Rattus norvegicus Map7 – Microtubule-associated protein 7

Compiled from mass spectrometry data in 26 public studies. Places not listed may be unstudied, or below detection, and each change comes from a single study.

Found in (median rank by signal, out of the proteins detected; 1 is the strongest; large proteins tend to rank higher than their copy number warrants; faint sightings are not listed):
- INS-1 cells — #1000 of 5000 (1 study)
- INS-1E cells — #1600 of 6300 (2 studies)
- kidney — #1900 of 7300 (3 studies, 1800 to 2200)
- oligodendrocyte precursor cells — #1500 of 3400 (1 study)
- testis — #2000 of 5600 (1 study)
- kidney tubules — #2500 of 5900 (1 study)
- submandibular gland — #2300 of 4700 (1 study)
- hippocampus — #2500 of 5600 (5 studies, 2300 to 4100)
- prostate — #2300 of 3900 (1 study)
- nucleus accumbens — #3100 of 5900 (2 studies, 3000 to 3200)
- PC12 cells — #2400 of 3600 (1 study)
- medial amygdala — #2800 of 4500 (1 study)
- trigeminal ganglion — #3100 of 4800 (1 study)
- cultured neuronal cells — #4300 of 6300 (1 study)
- heart primordium — #4700 of 7200 (1 study)
- heart — #4600 of 6700 (1 study)
- spinal cord — #4800 of 7100 (1 study)
- neurointermediate lobe of pituitary — #5100 of 7400 (2 studies, 4700 to 5400)

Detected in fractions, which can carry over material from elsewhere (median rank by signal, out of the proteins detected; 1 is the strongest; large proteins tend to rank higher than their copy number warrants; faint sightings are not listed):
- INS-1E cells, nucleus — #690 of 9300 (1 study)
- INS-1E cells, cytoplasm — #1400 of 6800 (1 study)

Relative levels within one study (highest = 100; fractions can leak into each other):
- kidney 100, testis 80, lung 23
- fractions of INS-1E cells: nucleus 100, cytoplasm 28, whole 23, membranes 8

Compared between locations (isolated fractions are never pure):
- Rattus norvegicus INS-1E cells; membrane fraction vs total lysate: 3.2x lower (n=3)
- Rattus norvegicus INS-1E cells; nucleus vs total lysate: 4.2x higher (n=3)
- Rattus norvegicus; tubules vs glomeruli, after ex vivo perifusion: 9.4x higher (n=3)
- Rattus norvegicus; lung vs kidney: 4.6x lower (n=4)

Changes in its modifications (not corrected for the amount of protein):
- S336 phosphorylation (A0A0G2KB52): kidney of Wistar rats; cyclosporine A (3 days) vs saline vehicle: 2.7x higher (n=4)